# LPC P-18:1

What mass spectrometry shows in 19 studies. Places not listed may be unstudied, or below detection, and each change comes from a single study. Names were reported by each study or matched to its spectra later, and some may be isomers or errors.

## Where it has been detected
blood plasma (Mus musculus) | 4 studies
blood serum (Homo sapiens) | 2 studies
right ventricle (Ovis aries) | 2 studies
SKOV3IP1 cells (Homo sapiens) | 1 study
subcutaneous adipose tissue (Homo sapiens) | 1 study
visceral adipose tissue (Homo sapiens) | 1 study
feces (Homo sapiens) | 1 study
thyroid (Homo sapiens) | 1 study
blood plasma (Homo sapiens) | 1 study
HT-1080 cells (Homo sapiens) | 1 study
heart (Mus musculus) | 1 study
heart ventricle (Mus musculus) | 1 study
mPDAC1 cells (Mus musculus) | 1 study
pancreatic cancer cells (Mus musculus) | 1 study
feces (Mus musculus) | 1 study
blood plasma (Rattus norvegicus) | 1 study
hippocampus (Rattus norvegicus) | 1 study
cortex (Rattus norvegicus) | 1 study
hypothalamus (Rattus norvegicus) | 1 study
gastrocnemius muscle (Rattus norvegicus) | 1 study
skeletal muscle (vastus lateralis) (Rattus norvegicus) | 1 study
kidney (Rattus norvegicus) | 1 study
adrenal gland (Rattus norvegicus) | 1 study
colon (Rattus norvegicus) | 1 study
spleen (Rattus norvegicus) | 1 study
ovary (Rattus norvegicus) | 1 study
lung (Rattus norvegicus) | 1 study
small intestine (Rattus norvegicus) | 1 study
liver (Rattus norvegicus) | 1 study
brown adipose tissue (Rattus norvegicus) | 1 study
white adipose tissue (Rattus norvegicus) | 1 study
vena cava (Rattus norvegicus) | 1 study

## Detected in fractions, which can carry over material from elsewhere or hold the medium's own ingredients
skeletal muscle, mitochondria (Homo sapiens) | 1 study
kidney cortex, mitochondria (Rattus norvegicus) | 1 study

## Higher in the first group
blood plasma of male C57BL/6 mice; high-fat diet for 10 weeks vs chow diet, both in adult mice: 1.6x (n=10)
blood plasma of 26-week-old female mice; alkylglycerol diet vs standard chow, in dilated cardiomyopathy: 3.6x (n=7)
blood plasma of 26-week-old female mice; alkylglycerol diet vs standard chow, in non-transgenic mice: 3.5x (n=11)
blood plasma of 26-week-old male mice; alkylglycerol diet vs standard chow, in dilated cardiomyopathy: 2.5x (n=8)
KrasG12D; Trp53-null mouse pancreatic ductal adenocarcinoma cells (mPDAC1) cultured in TIFM supplemented with 1.149 mM arginine vs KrasG12D; Trp53-null mouse pancreatic ductal adenocarcinoma cells (mPDAC1) cultured in TIFM; arginine supplementation (1.149 mM) vs none, in TIFM with lipid-replete serum: 1.9x (n=3)

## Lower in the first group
atria of approximately 20-week-old male FVB/N mice; dnPI3K transgene (homozygous) vs non-transgenic, males: 1.5x (n=7)
ventricles of 26-week-old male mice; dilated cardiomyopathy vs non-transgenic, both on standard chow: 1.6x (n=7)
KrasG12D; Trp53-null mouse pancreatic ductal adenocarcinoma cells (mPDAC1) cultured in RPMI-1640; lipid-depleted vs lipid-replete serum, in RPMI: 2x (n=3)
ventricles of approximately 20-week-old female FVB/N mice; caPI3K transgene (homozygous) vs non-transgenic, females: 1.6x (n=12)